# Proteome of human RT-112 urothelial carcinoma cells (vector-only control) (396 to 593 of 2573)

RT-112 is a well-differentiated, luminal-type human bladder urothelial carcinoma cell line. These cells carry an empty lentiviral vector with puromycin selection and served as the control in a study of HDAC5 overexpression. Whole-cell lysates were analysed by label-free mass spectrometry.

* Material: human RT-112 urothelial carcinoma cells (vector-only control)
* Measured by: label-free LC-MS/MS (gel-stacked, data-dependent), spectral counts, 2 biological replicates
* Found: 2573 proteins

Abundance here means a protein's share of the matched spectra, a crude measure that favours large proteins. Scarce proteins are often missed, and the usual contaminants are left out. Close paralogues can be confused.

Transducin beta-like protein 3 (TBL3) [Q12788]: 550 ppm; Small ribosomal subunit protein eS4, X isoform (RPS4X) [P62701]: 550 ppm; Serine-threonine kinase receptor-associated protein (STRAP) [Q9Y3F4]: 550 ppm; RNA-binding protein FXR1 (FXR1) [P51114]: 550 ppm; Stomatin-like protein 2, mitochondrial (STOML2) [Q9UJZ1]: 550 ppm; WD repeat-containing protein 3 (WDR3) [Q9UNX4]: 550 ppm; 26S proteasome non-ATPase regulatory subunit 11 (PSMD11) [O00231]: 550 ppm; Eukaryotic translation initiation factor 3 subunit M (EIF3M) [Q7L2H7]: 550 ppm; 26S proteasome regulatory subunit 10B (PSMC6) [P62333]: 550 ppm; Aldehyde dehydrogenase family 3 member A2 (ALDH3A2) [P51648]: 550 ppm; Cytoskeleton-associated protein 4 (CKAP4) [Q07065]: 550 ppm.
Proteasome subunit alpha type-7 (PSMA7) [O14818]: 550 ppm; Medium-chain specific acyl-CoA dehydrogenase, mitochondrial (ACADM) [P11310]: 550 ppm; Prolyl 4-hydroxylase subunit alpha-1 (P4HA1) [P13674]: 550 ppm; eIF5-mimic protein 2 (BZW1) [Q7L1Q6]: 550 ppm; Nucleosome assembly protein 1-like 1 (NAP1L1) [P55209]: 550 ppm; Annexin A5 (ANXA5) [P08758]: 550 ppm; ATP-binding cassette sub-family E member 1 (ABCE1) [P61221]: 550 ppm; E3 ubiquitin-protein ligase UBR5 (UBR5) [O95071]: 550 ppm; Importin-7 (IPO7) [O95373]: 550 ppm; Aldehyde dehydrogenase, dimeric NADP-preferring (ALDH3A1) [P30838]: 550 ppm; Cleavage and polyadenylation specificity factor subunit 5 (NUDT21) [O43809]: 550 ppm.
Far upstream element-binding protein 1 (FUBP1) [Q96AE4]: 550 ppm; High mobility group protein B1 (HMGB1) [P09429]: 550 ppm; Small ribosomal subunit protein eS7 (RPS7) [P62081]: 550 ppm; Nucleoside diphosphate kinase A (NME1) [P15531]: 550 ppm; Prominin-2 (PROM2) [Q8N271]: 550 ppm; Splicing factor 3B subunit 2 (SF3B2) [Q13435]: 550 ppm; 5'-3' exoribonuclease 2 (XRN2) [Q9H0D6]: 550 ppm; Epoxide hydrolase 1 (EPHX1) [P07099]: 550 ppm; Cell cycle and apoptosis regulator protein 2 (CCAR2) [Q8N163]: 550 ppm; Signal transducer and activator of transcription 1-alpha/beta (STAT1) [P42224]: 550 ppm; Enoyl-CoA hydratase, mitochondrial (ECHS1) [P30084]: 550 ppm.
Carbonyl reductase [NADPH] 1 (CBR1) [P16152]: 550 ppm; Large ribosomal subunit protein uL4 (RPL4) [P36578]: 550 ppm; Atlastin-3 (ATL3) [Q6DD88]: 550 ppm; Lanosterol synthase (LSS) [P48449]: 550 ppm; Thrombospondin-1 (THBS1) [P07996]: 550 ppm; Cytosol aminopeptidase (LAP3) [P28838]: 550 ppm; AP-2 complex subunit beta (AP2B1) [P63010]: 550 ppm; Fructose-bisphosphate aldolase C (ALDOC) [P09972]: 550 ppm; Tight junction protein 2 (TJP2) [Q9UDY2]: 550 ppm; Protein SON (SON) [P18583]: 550 ppm; Multifunctional procollagen lysine hydroxylase and glycosyltransferase LH3 (PLOD3) [O60568]: 550 ppm.
F-actin-capping protein subunit beta (CAPZB) [P47756]: 530 ppm; Protein diaphanous homolog 1 (DIAPH1) [O60610]: 520 ppm; Glycogen phosphorylase, brain form (PYGB) [P11216]: 520 ppm; DNA-directed RNA polymerase II subunit RPB2 (POLR2B) [P30876]: 520 ppm; Leucine--tRNA ligase, cytoplasmic (LARS1) [Q9P2J5]: 520 ppm; Cytoskeleton-associated protein 5 (CKAP5) [Q14008]: 520 ppm; Protein transport protein Sec23A (SEC23A) [Q15436]: 520 ppm; Integrin alpha-3 (ITGA3) [P26006]: 520 ppm; Dihydrolipoyllysine-residue acetyltransferase component of pyruvate dehydrogenase complex, mitochondrial (DLAT) [P10515]: 520 ppm; Eukaryotic translation initiation factor 3 subunit H (EIF3H) [O15372]: 520 ppm; NADPH:adrenodoxin oxidoreductase, mitochondrial (FDXR) [P22570]: 520 ppm.
UDP-glucose 6-dehydrogenase (UGDH) [O60701]: 520 ppm; 26S proteasome non-ATPase regulatory subunit 13 (PSMD13) [Q9UNM6]: 520 ppm; 4-trimethylaminobutyraldehyde dehydrogenase (ALDH9A1) [P49189]: 520 ppm; NADPH--cytochrome P450 reductase (POR) [P16435]: 520 ppm; Annexin A11 (ANXA11) [P50995]: 520 ppm; Pyrroline-5-carboxylate reductase 2 (PYCR2) [Q96C36]: 520 ppm; Chromodomain-helicase-DNA-binding protein 4 (CHD4) [Q14839]: 520 ppm; Cytochrome c1, heme protein, mitochondrial (CYC1) [P08574]: 520 ppm; 6-phosphogluconate dehydrogenase, decarboxylating (PGD) [P52209]: 520 ppm; Desmoglein-2 (DSG2) [Q14126]: 520 ppm; UTP--glucose-1-phosphate uridylyltransferase (UGP2) [Q16851]: 520 ppm.
Thioredoxin domain-containing protein 5 (TXNDC5) [Q8NBS9]: 520 ppm; Pyruvate carboxylase, mitochondrial (PC) [P11498]: 520 ppm; Myb-binding protein 1A (MYBBP1A) [Q9BQG0]: 520 ppm; Reticulon-4 (RTN4) [Q9NQC3]: 520 ppm; Protein scribble homolog (SCRIB) [Q14160]: 520 ppm; Inactive tyrosine-protein kinase 7 (PTK7) [Q13308]: 520 ppm; Isocitrate dehydrogenase [NADP], mitochondrial (IDH2) [P48735]: 520 ppm; RNA cytidine acetyltransferase (NAT10) [Q9H0A0]: 520 ppm; Acylamino-acid-releasing enzyme (APEH) [P13798]: 520 ppm; Coronin-1C (CORO1C) [Q9ULV4]: 520 ppm; Lon protease homolog, mitochondrial (LONP1) [P36776]: 500 ppm.
Transportin-1 (TNPO1) [Q92973]: 500 ppm; Apoptosis-inducing factor 1, mitochondrial (AIFM1) [O95831]: 500 ppm; WD repeat-containing protein 36 (WDR36) [Q8NI36]: 500 ppm; Medium-chain acyl-CoA ligase ACSF2, mitochondrial (ACSF2) [Q96CM8]: 500 ppm; Proliferating cell nuclear antigen (PCNA) [P12004]: 500 ppm; Parkinson disease protein 7 (PARK7) [Q99497]: 500 ppm; Importin-9 (IPO9) [Q96P70]: 500 ppm; Small ribosomal subunit protein eS1 (RPS3A) [P61247]: 500 ppm; Proteasome subunit alpha type-2 (PSMA2) [P25787]: 500 ppm; Peroxiredoxin-4 (PRDX4) [Q13162]: 500 ppm; Small ribosomal subunit protein uS7 (RPS5) [P46782]: 500 ppm.
Adenylate kinase 2, mitochondrial (AK2) [P54819]: 500 ppm; Adenylosuccinate synthetase isozyme 2 (ADSS2) [P30520]: 500 ppm; Protein THEM6 (THEM6) [Q8WUY1]: 500 ppm; Neutral cholesterol ester hydrolase 1 (NCEH1) [Q6PIU2]: 500 ppm; Sterol carrier protein 2 (SCP2) [P22307]: 500 ppm; AP-1 complex subunit gamma-1 (AP1G1) [O43747]: 500 ppm; DNA polymerase delta catalytic subunit (POLD1) [P28340]: 500 ppm; Catalase (CAT) [P04040]: 500 ppm; Moesin (MSN) [P26038]: 500 ppm; DnaJ homolog subfamily C member 13 (DNAJC13) [O75165]: 500 ppm; 1-phosphatidylinositol 4,5-bisphosphate phosphodiesterase beta-3 (PLCB3) [Q01970]: 500 ppm.
Microtubule-associated protein RP/EB family member 1 (MAPRE1) [Q15691]: 500 ppm; Double-stranded RNA-specific adenosine deaminase (ADAR) [P55265]: 500 ppm; Ras-related protein Rab-11B (RAB11B) [Q15907]: 500 ppm; Omega-amidase NIT2 (NIT2) [Q9NQR4]: 500 ppm; Tumor necrosis factor alpha-induced protein 2 (TNFAIP2) [Q03169]: 500 ppm; Eukaryotic translation initiation factor 3 subunit D (EIF3D) [O15371]: 500 ppm; Nuclear pore complex protein Nup155 (NUP155) [O75694]: 500 ppm; Protein arginine N-methyltransferase 5 (PRMT5) [O14744]: 500 ppm; Bifunctional phosphoribosylaminoimidazole carboxylase/phosphoribosylaminoimidazole succinocarboxamide synthetase (PAICS) [P22234]: 500 ppm; Mitochondrial proton/calcium exchanger protein (LETM1) [O95202]: 500 ppm; Unconventional myosin-VI (MYO6) [Q9UM54]: 500 ppm.
Ubiquitin carboxyl-terminal hydrolase 7 (USP7) [Q93009]: 500 ppm; Sterile alpha motif domain-containing protein 9 (SAMD9) [Q5K651]: 470 ppm; Exportin-5 (XPO5) [Q9HAV4]: 470 ppm; Eukaryotic translation initiation factor 2 subunit 2 (EIF2S2) [P20042]: 470 ppm; U1 small nuclear ribonucleoprotein 70 kDa (SNRNP70) [P08621]: 470 ppm; NAD(P) transhydrogenase, mitochondrial (NNT) [Q13423]: 470 ppm; Actin-related protein 2/3 complex subunit 4 (ARPC4) [P59998]: 470 ppm; Probable ATP-dependent RNA helicase DDX27 (DDX27) [Q96GQ7]: 470 ppm; Pre-mRNA-processing factor 6 (PRPF6) [O94906]: 470 ppm; Heat shock protein 75 kDa, mitochondrial (TRAP1) [Q12931]: 470 ppm; E3 ubiquitin/ISG15 ligase TRIM25 (TRIM25) [Q14258]: 470 ppm.
Tumor-associated calcium signal transducer 2 (TACSTD2) [P09758]: 470 ppm; Galectin-3-binding protein (LGALS3BP) [Q08380]: 470 ppm; 26S proteasome regulatory subunit 6B (PSMC4) [P43686]: 470 ppm; 26S proteasome non-ATPase regulatory subunit 7 (PSMD7) [P51665]: 470 ppm; Calpastatin (CAST) [P20810]: 470 ppm; Serrate RNA effector molecule homolog (SRRT) [Q9BXP5]: 470 ppm; Core histone macro-H2A.1 (MACROH2A1) [O75367]: 470 ppm; E3 ubiquitin-protein ligase TRIP12 (TRIP12) [Q14669]: 470 ppm; Hexokinase-2 (HK2) [P52789]: 470 ppm; Protein transport protein Sec24C (SEC24C) [P53992]: 470 ppm; Methionine aminopeptidase 2 (METAP2) [P50579]: 470 ppm.
Phosphatidylethanolamine-binding protein 1 (PEBP1) [P30086]: 470 ppm; Eukaryotic translation initiation factor 5A-1 (EIF5A) [P63241]: 470 ppm; Serpin H1 (SERPINH1) [P50454]: 470 ppm; Proteasome subunit alpha type-6 (PSMA6) [P60900]: 470 ppm; Malate dehydrogenase, cytoplasmic (MDH1) [P40925]: 470 ppm; Sterol-4-alpha-carboxylate 3-dehydrogenase, decarboxylating (NSDHL) [Q15738]: 470 ppm; Aminoacyl tRNA synthase complex-interacting multifunctional protein 2 (AIMP2) [Q13155]: 470 ppm; Developmentally-regulated GTP-binding protein 1 (DRG1) [Q9Y295]: 470 ppm; Myosin-10 (MYH10) [P35580]: 470 ppm; Tryptophan--tRNA ligase, cytoplasmic (WARS1) [P23381]: 470 ppm; 14-3-3 protein epsilon (YWHAE) [P62258]: 470 ppm.
ATP synthase peripheral stalk subunit OSCP, mitochondrial (ATP5PO) [P48047]: 470 ppm; Cytosolic 10-formyltetrahydrofolate dehydrogenase (ALDH1L1) [O75891]: 470 ppm; Splicing factor, proline- and glutamine-rich (SFPQ) [P23246]: 470 ppm; Dehydrogenase/reductase SDR family member 9 (DHRS9) [Q9BPW9]: 470 ppm; Endoplasmic reticulum metallopeptidase 1 (ERMP1) [Q7Z2K6]: 470 ppm; Integrin alpha-V (ITGAV) [P06756]: 470 ppm; Methylcrotonoyl-CoA carboxylase subunit alpha, mitochondrial (MCCC1) [Q96RQ3]: 470 ppm; RNA-splicing ligase RtcB homolog (RTCB) [Q9Y3I0]: 440 ppm; Signal recognition particle receptor subunit alpha (SRPRA) [P08240]: 440 ppm; Brefeldin A-inhibited guanine nucleotide-exchange protein 1 (ARFGEF1) [Q9Y6D6]: 440 ppm; Protein flightless-1 homolog (FLII) [Q13045]: 440 ppm.
AP-1 complex subunit gamma-like 2 (AP1G2) [O75843]: 440 ppm; Small ribosomal subunit protein eS19 (RPS19) [P39019]: 440 ppm; Spectrin beta chain, non-erythrocytic 2 (SPTBN2) [O15020]: 440 ppm; Myosin phosphatase Rho-interacting protein (MPRIP) [Q6WCQ1]: 440 ppm; Small ribosomal subunit protein uS4 (RPS9) [P46781]: 440 ppm; Peroxiredoxin-2 (PRDX2) [P32119]: 440 ppm; 26S proteasome regulatory subunit 8 (PSMC5) [P62195]: 440 ppm; Proteasome adapter and scaffold protein ECM29 (ECPAS) [Q5VYK3]: 440 ppm; NACHT, LRR and PYD domains-containing protein 2 (NLRP2) [Q9NX02]: 440 ppm; 26S proteasome non-ATPase regulatory subunit 12 (PSMD12) [O00232]: 440 ppm; Cysteine and histidine-rich domain-containing protein 1 (CHORDC1) [Q9UHD1]: 440 ppm.
Branched-chain-amino-acid aminotransferase, mitochondrial (BCAT2) [O15382]: 440 ppm; Poly(rC)-binding protein 1 (PCBP1) [Q15365]: 440 ppm; Eukaryotic translation initiation factor 5B (EIF5B) [O60841]: 440 ppm; Acetyl-CoA acetyltransferase, mitochondrial (ACAT1) [P24752]: 440 ppm; Electrogenic aspartate/glutamate antiporter SLC25A12, mitochondrial (SLC25A12) [O75746]: 440 ppm; Thioredoxin-dependent peroxide reductase, mitochondrial (PRDX3) [P30048]: 440 ppm; 26S proteasome non-ATPase regulatory subunit 3 (PSMD3) [O43242]: 440 ppm; Adenine phosphoribosyltransferase (APRT) [P07741]: 440 ppm; Ras-related protein Rab-10 (RAB10) [P61026]: 440 ppm; Isocitrate dehydrogenase [NAD] subunit alpha, mitochondrial (IDH3A) [P50213]: 440 ppm; Serine/threonine-protein phosphatase 6 regulatory subunit 3 (PPP6R3) [Q5H9R7]: 440 ppm.
Triokinase/FMN cyclase (TKFC) [Q3LXA3]: 440 ppm; RNA-binding motif protein, X chromosome (RBMX) [P38159]: 440 ppm; Ras-related protein Rab-21 (RAB21) [Q9UL25]: 440 ppm; Single-stranded DNA-binding protein, mitochondrial (SSBP1) [Q04837]: 440 ppm; Myosin light polypeptide 6 (MYL6) [P60660]: 440 ppm; Phosphoenolpyruvate carboxykinase [GTP], mitochondrial (PCK2) [Q16822]: 440 ppm; Unconventional myosin-Id (MYO1D) [O94832]: 440 ppm; Small nuclear ribonucleoprotein-associated proteins B and B' (SNRPB) [P14678]: 440 ppm; Long-chain-fatty-acid--CoA ligase 5 (ACSL5) [Q9ULC5]: 440 ppm; Small ribosomal subunit protein eS10 (RPS10) [P46783]: 440 ppm; Nucleoside diphosphate kinase B (NME2) [P22392]: 440 ppm.
OCIA domain-containing protein 1 (OCIAD1) [Q9NX40]: 440 ppm; Eukaryotic translation initiation factor 4 gamma 2 (EIF4G2) [P78344]: 440 ppm; Thyroid hormone receptor-associated protein 3 (THRAP3) [Q9Y2W1]: 440 ppm; Histone-binding protein RBBP4 (RBBP4) [Q09028]: 440 ppm; Guanine deaminase (GDA) [Q9Y2T3]: 440 ppm; Dynactin subunit 1 (DCTN1) [Q14203]: 440 ppm; RNA-binding protein 25 (RBM25) [P49756]: 420 ppm; Guanine nucleotide-binding protein G(I)/G(S)/G(T) subunit beta-2 (GNB2) [P62879]: 420 ppm; Alanine--tRNA ligase, cytoplasmic (AARS1) [P49588]: 410 ppm; Gem-associated protein 5 (GEMIN5) [Q8TEQ6]: 410 ppm; DNA replication licensing factor MCM4 (MCM4) [P33991]: 410 ppm.